## Bisoprolol

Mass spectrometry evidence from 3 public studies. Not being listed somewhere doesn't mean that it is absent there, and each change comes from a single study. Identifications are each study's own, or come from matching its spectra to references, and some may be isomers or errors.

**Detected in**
• urine (Homo sapiens); 1 study
• drinking water (microbial community); 1 study
• river water (microbial community); 1 study